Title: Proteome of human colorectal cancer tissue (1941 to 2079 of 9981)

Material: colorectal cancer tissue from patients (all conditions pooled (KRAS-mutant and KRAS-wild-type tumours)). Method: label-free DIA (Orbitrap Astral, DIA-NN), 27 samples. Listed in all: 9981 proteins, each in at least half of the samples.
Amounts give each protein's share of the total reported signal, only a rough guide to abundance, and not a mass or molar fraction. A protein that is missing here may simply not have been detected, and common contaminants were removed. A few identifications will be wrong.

{"rank": 1941, "symbol": "FANCG", "protein": "Fanconi anemia group G protein", "amount (ppm)": 69, "detected in": "27/27"}
{"rank": 1942, "symbol": "WDR77", "protein": "Methylosome protein WDR77", "amount (ppm)": 69, "detected in": "27/27"}
{"rank": 1943, "symbol": "FAM120A", "protein": "Constitutive coactivator of PPAR-gamma-like protein 1", "amount (ppm)": 69, "detected in": "27/27"}
{"rank": 1944, "symbol": "EMC1", "protein": "ER membrane protein complex subunit 1", "amount (ppm)": 69, "detected in": "27/27"}
{"rank": 1945, "symbol": "ARRB1", "protein": "Beta-arrestin-1", "amount (ppm)": 69, "detected in": "27/27"}
{"rank": 1946, "symbol": "PTRHD1", "protein": "Putative peptidyl-tRNA hydrolase PTRHD1", "amount (ppm)": 69, "detected in": "27/27"}
{"rank": 1947, "symbol": "RDH11", "protein": "Retinol dehydrogenase 11", "amount (ppm)": 69, "detected in": "27/27"}
{"rank": 1948, "symbol": "AP2A2", "protein": "AP-2 complex subunit alpha-2", "amount (ppm)": 69, "detected in": "27/27"}
{"rank": 1949, "symbol": "ENOPH1", "protein": "Enolase-phosphatase E1", "amount (ppm)": 68, "detected in": "27/27"}
{"rank": 1950, "symbol": "PBLD", "protein": "Phenazine biosynthesis-like domain-containing protein", "amount (ppm)": 68, "detected in": "27/27"}
{"rank": 1951, "symbol": "CPT2", "protein": "Carnitine O-palmitoyltransferase 2, mitochondrial", "amount (ppm)": 68, "detected in": "27/27"}
{"rank": 1952, "symbol": "PPAT", "protein": "Amidophosphoribosyltransferase", "amount (ppm)": 68, "detected in": "27/27"}
{"rank": 1953, "symbol": "EHD3", "protein": "EH domain-containing protein 3", "amount (ppm)": 68, "detected in": "27/27"}
{"rank": 1954, "symbol": "MMUT", "protein": "Methylmalonyl-CoA mutase, mitochondrial", "amount (ppm)": 68, "detected in": "27/27"}
{"rank": 1955, "symbol": "ALOX5AP", "protein": "Arachidonate 5-lipoxygenase-activating protein", "amount (ppm)": 68, "detected in": "27/27"}
{"rank": 1956, "symbol": "NMI", "protein": "N-myc-interactor", "amount (ppm)": 68, "detected in": "27/27"}
{"rank": 1957, "symbol": "UMPS", "protein": "Uridine 5'-monophosphate synthase", "amount (ppm)": 68, "detected in": "27/27"}
{"rank": 1958, "symbol": "GLIPR2", "protein": "Golgi-associated plant pathogenesis-related protein 1", "amount (ppm)": 68, "detected in": "27/27"}
{"rank": 1959, "symbol": "VPS25", "protein": "Vacuolar protein-sorting-associated protein 25", "amount (ppm)": 68, "detected in": "27/27"}
{"rank": 1960, "symbol": "MARCKSL1", "protein": "MARCKS-related protein", "amount (ppm)": 68, "detected in": "27/27"}
{"rank": 1961, "symbol": "CCAR1", "protein": "Cell division cycle and apoptosis regulator protein 1", "amount (ppm)": 68, "detected in": "27/27"}
{"rank": 1962, "symbol": "RANGAP1", "protein": "Ran GTPase-activating protein 1", "amount (ppm)": 68, "detected in": "27/27"}
{"rank": 1963, "symbol": "NDUFB4", "protein": "NADH dehydrogenase [ubiquinone] 1 beta subcomplex subunit 4", "amount (ppm)": 68, "detected in": "27/27"}
{"rank": 1964, "symbol": "GFM1", "protein": "Elongation factor G, mitochondrial", "amount (ppm)": 68, "detected in": "27/27"}
{"rank": 1965, "symbol": "ADK", "protein": "Adenosine kinase", "amount (ppm)": 67, "detected in": "27/27"}
{"rank": 1966, "symbol": "MTX2", "protein": "Metaxin-2", "amount (ppm)": 67, "detected in": "27/27"}
{"rank": 1967, "symbol": "FKBP5", "protein": "Peptidyl-prolyl cis-trans isomerase FKBP5", "amount (ppm)": 67, "detected in": "27/27"}
{"rank": 1968, "symbol": "TPMT", "protein": "Thiopurine S-methyltransferase", "amount (ppm)": 67, "detected in": "27/27"}
{"rank": 1969, "symbol": "HSP90AB4P", "protein": "Putative heat shock protein HSP 90-beta 4", "amount (ppm)": 67, "detected in": "27/27"}
{"rank": 1970, "symbol": "IRF2BPL", "protein": "Probable E3 ubiquitin-protein ligase IRF2BPL", "amount (ppm)": 67, "detected in": "27/27"}
{"rank": 1971, "symbol": "CLYBL", "protein": "Citramalyl-CoA lyase, mitochondrial", "amount (ppm)": 67, "detected in": "27/27"}
{"rank": 1972, "symbol": "MACF1", "protein": "Microtubule-actin cross-linking factor 1, isoforms 1/2/3/4/5", "amount (ppm)": 67, "detected in": "27/27"}
{"rank": 1973, "symbol": "NDUFB5", "protein": "NADH dehydrogenase [ubiquinone] 1 beta subcomplex subunit 5, mitochondrial", "amount (ppm)": 67, "detected in": "27/27"}
{"rank": 1974, "symbol": "CD99", "protein": "CD99 antigen", "amount (ppm)": 67, "detected in": "27/27"}
{"rank": 1975, "symbol": "PPP1R14B", "protein": "Protein phosphatase 1 regulatory subunit 14B", "amount (ppm)": 67, "detected in": "27/27"}
{"rank": 1976, "symbol": "YAP1", "protein": "Transcriptional coactivator YAP1", "amount (ppm)": 67, "detected in": "27/27"}
{"rank": 1977, "symbol": "DDRGK1", "protein": "DDRGK domain-containing protein 1", "amount (ppm)": 67, "detected in": "27/27"}
{"rank": 1978, "symbol": "WBP11", "protein": "WW domain-binding protein 11", "amount (ppm)": 67, "detected in": "27/27"}
{"rank": 1979, "symbol": "CHGA", "protein": "Chromogranin-A", "amount (ppm)": 67, "detected in": "27/27"}
{"rank": 1980, "symbol": "SORL1", "protein": "Sortilin-related receptor", "amount (ppm)": 67, "detected in": "27/27"}
{"rank": 1981, "symbol": "OXA1L", "protein": "Mitochondrial inner membrane protein OXA1L", "amount (ppm)": 67, "detected in": "27/27"}
{"rank": 1982, "symbol": "AFG3L2", "protein": "Mitochondrial inner membrane m-AAA protease component AFG3L2", "amount (ppm)": 67, "detected in": "27/27"}
{"rank": 1983, "symbol": "PTPA", "protein": "Serine/threonine-protein phosphatase 2A activator", "amount (ppm)": 67, "detected in": "27/27"}
{"rank": 1984, "symbol": "MAP2K3", "protein": "Dual specificity mitogen-activated protein kinase kinase 3", "amount (ppm)": 67, "detected in": "27/27"}
{"rank": 1985, "symbol": "SH3GL1", "protein": "Endophilin-A2", "amount (ppm)": 67, "detected in": "27/27"}
{"rank": 1986, "symbol": "TIMM44", "protein": "Mitochondrial import inner membrane translocase subunit TIM44", "amount (ppm)": 67, "detected in": "27/27"}
{"rank": 1987, "symbol": "MT-ATP8", "protein": "ATP synthase F(0) complex subunit 8", "amount (ppm)": 66, "detected in": "27/27"}
{"rank": 1988, "symbol": "TMCO1", "protein": "Calcium load-activated calcium channel", "amount (ppm)": 66, "detected in": "27/27"}
{"rank": 1989, "symbol": "COQ9", "protein": "Ubiquinone biosynthesis protein COQ9, mitochondrial", "amount (ppm)": 66, "detected in": "27/27"}
{"rank": 1990, "symbol": "ICAM1", "protein": "Intercellular adhesion molecule 1", "amount (ppm)": 66, "detected in": "27/27"}
{"rank": 1991, "symbol": "ARGLU1", "protein": "Arginine and glutamate-rich protein 1", "amount (ppm)": 66, "detected in": "27/27"}
{"rank": 1992, "symbol": "GMFB", "protein": "Glia maturation factor beta", "amount (ppm)": 66, "detected in": "27/27"}
{"rank": 1993, "symbol": "CHMP1B", "protein": "Charged multivesicular body protein 1b", "amount (ppm)": 66, "detected in": "27/27"}
{"rank": 1994, "symbol": "TRMT112", "protein": "Multifunctional methyltransferase subunit TRM112-like protein", "amount (ppm)": 66, "detected in": "27/27"}
{"rank": 1995, "symbol": "IGLV1-47", "protein": "Immunoglobulin lambda variable 1-47", "amount (ppm)": 66, "detected in": "27/27"}
{"rank": 1996, "symbol": "GALK1", "protein": "Galactokinase", "amount (ppm)": 66, "detected in": "27/27"}
{"rank": 1997, "symbol": "CARMIL1", "protein": "F-actin-uncapping protein LRRC16A", "amount (ppm)": 66, "detected in": "27/27"}
{"rank": 1998, "symbol": "SRSF11", "protein": "Serine/arginine-rich splicing factor 11", "amount (ppm)": 66, "detected in": "27/27"}
{"rank": 1999, "symbol": "NBN", "protein": "Nibrin", "amount (ppm)": 66, "detected in": "27/27"}
{"rank": 2000, "symbol": "UQCR10", "protein": "Cytochrome b-c1 complex subunit 9", "amount (ppm)": 66, "detected in": "27/27"}
{"rank": 2001, "symbol": "IKBIP", "protein": "Inhibitor of nuclear factor kappa-B kinase-interacting protein", "amount (ppm)": 66, "detected in": "27/27"}
{"rank": 2002, "symbol": "NCKAP1L", "protein": "Nck-associated protein 1-like", "amount (ppm)": 66, "detected in": "27/27"}
{"rank": 2003, "symbol": "EIF1AX", "protein": "Eukaryotic translation initiation factor 1A, X-chromosomal", "amount (ppm)": 66, "detected in": "27/27"}
{"rank": 2004, "symbol": "ALAD", "protein": "Delta-aminolevulinic acid dehydratase", "amount (ppm)": 66, "detected in": "27/27"}
{"rank": 2005, "symbol": "C4A", "protein": "Complement C4-A", "amount (ppm)": 66, "detected in": "27/27"}
{"rank": 2006, "symbol": "STING1", "protein": "Stimulator of interferon genes protein", "amount (ppm)": 66, "detected in": "27/27"}
{"rank": 2007, "symbol": "SPARC", "protein": "SPARC", "amount (ppm)": 65, "detected in": "27/27"}
{"rank": 2008, "symbol": "CSTF2", "protein": "Cleavage stimulation factor subunit 2", "amount (ppm)": 65, "detected in": "27/27"}
{"rank": 2009, "symbol": "FLOT1", "protein": "Flotillin-1", "amount (ppm)": 65, "detected in": "27/27"}
{"rank": 2010, "symbol": "VIP", "protein": "VIP peptides", "amount (ppm)": 65, "detected in": "26/27"}
{"rank": 2011, "symbol": "IPO4", "protein": "Importin-4", "amount (ppm)": 65, "detected in": "27/27"}
{"rank": 2012, "symbol": "DAD1", "protein": "Dolichyl-diphosphooligosaccharide--protein glycosyltransferase subunit DAD1", "amount (ppm)": 65, "detected in": "27/27"}
{"rank": 2013, "symbol": "QSOX1", "protein": "Sulfhydryl oxidase 1", "amount (ppm)": 65, "detected in": "27/27"}
{"rank": 2014, "symbol": "WDR12", "protein": "Ribosome biogenesis protein WDR12", "amount (ppm)": 65, "detected in": "27/27"}
{"rank": 2015, "symbol": "SAA4", "protein": "Serum amyloid A-4 protein", "amount (ppm)": 65, "detected in": "27/27"}
{"rank": 2016, "symbol": "COL5A1", "protein": "Collagen alpha-1(V) chain", "amount (ppm)": 65, "detected in": "27/27"}
{"rank": 2017, "symbol": "MISP", "protein": "Mitotic interactor and substrate of PLK1", "amount (ppm)": 65, "detected in": "27/27"}
{"rank": 2018, "symbol": "GNAS", "protein": "Adenylate cyclase-stimulating G alpha protein", "amount (ppm)": 65, "detected in": "27/27"}
{"rank": 2019, "symbol": "BAG2", "protein": "BAG family molecular chaperone regulator 2", "amount (ppm)": 65, "detected in": "27/27"}
{"rank": 2020, "symbol": "PNN", "protein": "Pinin", "amount (ppm)": 65, "detected in": "27/27"}
{"rank": 2021, "symbol": "PPP3R1", "protein": "Calcineurin subunit B type 1", "amount (ppm)": 65, "detected in": "27/27"}
{"rank": 2022, "symbol": "EEA1", "protein": "Early endosome antigen 1", "amount (ppm)": 65, "detected in": "27/27"}
{"rank": 2023, "symbol": "IQGAP2", "protein": "Ras GTPase-activating-like protein IQGAP2", "amount (ppm)": 65, "detected in": "27/27"}
{"rank": 2024, "symbol": "SRP72", "protein": "Signal recognition particle subunit SRP72", "amount (ppm)": 65, "detected in": "27/27"}
{"rank": 2025, "symbol": "PTGES2", "protein": "Prostaglandin E synthase 2", "amount (ppm)": 65, "detected in": "27/27"}
{"rank": 2026, "symbol": "SNRPC", "protein": "U1 small nuclear ribonucleoprotein C", "amount (ppm)": 65, "detected in": "27/27"}
{"rank": 2027, "symbol": "CDK5RAP3", "protein": "CDK5 regulatory subunit-associated protein 3", "amount (ppm)": 65, "detected in": "27/27"}
{"rank": 2028, "symbol": "PRPS1", "protein": "Ribose-phosphate pyrophosphokinase 1", "amount (ppm)": 65, "detected in": "27/27"}
{"rank": 2029, "symbol": "PRPF40A", "protein": "Pre-mRNA-processing factor 40 homolog A", "amount (ppm)": 65, "detected in": "27/27"}
{"rank": 2030, "symbol": "NAPG", "protein": "Gamma-soluble NSF attachment protein", "amount (ppm)": 65, "detected in": "27/27"}
{"rank": 2031, "symbol": "SKIC8", "protein": "Superkiller complex protein 8", "amount (ppm)": 64, "detected in": "27/27"}
{"rank": 2032, "symbol": "LEMD2", "protein": "LEM domain-containing protein 2", "amount (ppm)": 64, "detected in": "27/27"}
{"rank": 2033, "symbol": "PSMD10", "protein": "26S proteasome non-ATPase regulatory subunit 10", "amount (ppm)": 64, "detected in": "27/27"}
{"rank": 2034, "symbol": "RBM25", "protein": "RNA-binding protein 25", "amount (ppm)": 64, "detected in": "27/27"}
{"rank": 2035, "symbol": "PYM1", "protein": "Partner of Y14 and mago", "amount (ppm)": 64, "detected in": "27/27"}
{"rank": 2036, "symbol": "CERT1", "protein": "Ceramide transfer protein", "amount (ppm)": 64, "detected in": "27/27"}
{"rank": 2037, "symbol": "UBA5", "protein": "Ubiquitin-like modifier-activating enzyme 5", "amount (ppm)": 64, "detected in": "27/27"}
{"rank": 2038, "symbol": "NCBP2", "protein": "Nuclear cap-binding protein subunit 2", "amount (ppm)": 64, "detected in": "27/27"}
{"rank": 2039, "symbol": "EPHX2", "protein": "Bifunctional epoxide hydrolase 2", "amount (ppm)": 64, "detected in": "27/27"}
{"rank": 2040, "symbol": "CYFIP1", "protein": "Cytoplasmic FMR1-interacting protein 1", "amount (ppm)": 64, "detected in": "27/27"}
{"rank": 2041, "symbol": "SYNJ2BP", "protein": "Synaptojanin-2-binding protein", "amount (ppm)": 64, "detected in": "27/27"}
{"rank": 2042, "symbol": "DUT", "protein": "Deoxyuridine 5'-triphosphate nucleotidohydrolase, mitochondrial", "amount (ppm)": 64, "detected in": "27/27"}
{"rank": 2043, "symbol": "SNX12", "protein": "Sorting nexin-12", "amount (ppm)": 64, "detected in": "27/27"}
{"rank": 2044, "symbol": "TRAPPC1", "protein": "Trafficking protein particle complex subunit 1", "amount (ppm)": 64, "detected in": "27/27"}
{"rank": 2045, "symbol": "PTGFRN", "protein": "Prostaglandin F2 receptor negative regulator", "amount (ppm)": 64, "detected in": "27/27"}
{"rank": 2046, "symbol": "TGFB1I1", "protein": "Transforming growth factor beta-1-induced transcript 1 protein", "amount (ppm)": 64, "detected in": "27/27"}
{"rank": 2047, "symbol": "PCCB", "protein": "Propionyl-CoA carboxylase beta chain, mitochondrial", "amount (ppm)": 64, "detected in": "27/27"}
{"rank": 2048, "symbol": "CAVIN2", "protein": "Caveolae-associated protein 2", "amount (ppm)": 64, "detected in": "27/27"}
{"rank": 2049, "symbol": "RAB35", "protein": "Ras-related protein Rab-35", "amount (ppm)": 64, "detected in": "27/27"}
{"rank": 2050, "symbol": "SUPT16H", "protein": "FACT complex subunit SPT16", "amount (ppm)": 64, "detected in": "27/27"}
{"rank": 2051, "symbol": "ACTL6A", "protein": "Actin-like protein 6A", "amount (ppm)": 64, "detected in": "27/27"}
{"rank": 2052, "symbol": "COA7", "protein": "Cytochrome c oxidase assembly factor 7", "amount (ppm)": 64, "detected in": "27/27"}
{"rank": 2053, "symbol": "PPP1R12A", "protein": "Protein phosphatase 1 regulatory subunit 12A", "amount (ppm)": 64, "detected in": "27/27"}
{"rank": 2054, "symbol": "TRPC1", "protein": "Short transient receptor potential channel 1", "amount (ppm)": 64, "detected in": "27/27"}
{"rank": 2055, "symbol": "VAPB", "protein": "Vesicle-associated membrane protein-associated protein B/C", "amount (ppm)": 64, "detected in": "27/27"}
{"rank": 2056, "symbol": "PXDN", "protein": "Peroxidasin homolog", "amount (ppm)": 64, "detected in": "27/27"}
{"rank": 2057, "symbol": "SNX5", "protein": "Sorting nexin-5", "amount (ppm)": 64, "detected in": "27/27"}
{"rank": 2058, "symbol": "UBE2Z", "protein": "Ubiquitin-conjugating enzyme E2 Z", "amount (ppm)": 64, "detected in": "27/27"}
{"rank": 2059, "symbol": "TBL2", "protein": "Transducin beta-like protein 2", "amount (ppm)": 64, "detected in": "27/27"}
{"rank": 2060, "symbol": "HYPK", "protein": "Huntingtin-interacting protein K", "amount (ppm)": 64, "detected in": "27/27"}
{"rank": 2061, "symbol": "SLC25A13", "protein": "Electrogenic aspartate/glutamate antiporter SLC25A13, mitochondrial", "amount (ppm)": 64, "detected in": "27/27"}
{"rank": 2062, "symbol": "THUMPD1", "protein": "THUMP domain-containing protein 1", "amount (ppm)": 64, "detected in": "27/27"}
{"rank": 2063, "symbol": "CHMP1A", "protein": "Charged multivesicular body protein 1a", "amount (ppm)": 64, "detected in": "27/27"}
{"rank": 2064, "symbol": "CC2D1A", "protein": "Coiled-coil and C2 domain-containing protein 1A", "amount (ppm)": 64, "detected in": "27/27"}
{"rank": 2065, "symbol": "LIMS1", "protein": "LIM and senescent cell antigen-like-containing domain protein", "amount (ppm)": 64, "detected in": "27/27"}
{"rank": 2066, "symbol": "NCKAP1", "protein": "Nck-associated protein 1", "amount (ppm)": 63, "detected in": "27/27"}
{"rank": 2067, "symbol": "ITGA2", "protein": "Integrin alpha-2", "amount (ppm)": 63, "detected in": "27/27"}
{"rank": 2068, "symbol": "SDCBP", "protein": "Syntenin-1", "amount (ppm)": 63, "detected in": "27/27"}
{"rank": 2069, "symbol": "BDH2", "protein": "Dehydrogenase/reductase SDR family member 6", "amount (ppm)": 63, "detected in": "27/27"}
{"rank": 2070, "symbol": "IGF2BP2", "protein": "Insulin-like growth factor 2 mRNA-binding protein 2", "amount (ppm)": 63, "detected in": "27/27"}
{"rank": 2071, "symbol": "PLD3", "protein": "5'-3' exonuclease PLD3", "amount (ppm)": 63, "detected in": "27/27"}
{"rank": 2072, "symbol": "PSIP1", "protein": "PC4 and SFRS1-interacting protein", "amount (ppm)": 63, "detected in": "27/27"}
{"rank": 2073, "symbol": "IGHV3OR15-7", "protein": "Immunoglobulin heavy variable 3/OR15-7 (pseudogene)", "amount (ppm)": 63, "detected in": "27/27"}
{"rank": 2074, "symbol": "STAT3", "protein": "Signal transducer and activator of transcription 3", "amount (ppm)": 63, "detected in": "27/27"}
{"rank": 2075, "symbol": "NIT1", "protein": "Deaminated glutathione amidase", "amount (ppm)": 63, "detected in": "27/27"}
{"rank": 2076, "symbol": "CD163", "protein": "Scavenger receptor cysteine-rich type 1 protein M130", "amount (ppm)": 63, "detected in": "27/27"}
{"rank": 2077, "symbol": "SRC", "protein": "Proto-oncogene tyrosine-protein kinase Src", "amount (ppm)": 63, "detected in": "27/27"}
{"rank": 2078, "symbol": "EPHB2", "protein": "Ephrin type-B receptor 2", "amount (ppm)": 63, "detected in": "27/27"}
{"rank": 2079, "symbol": "DNAJB11", "protein": "DnaJ homolog subfamily B member 11", "amount (ppm)": 63, "detected in": "27/27"}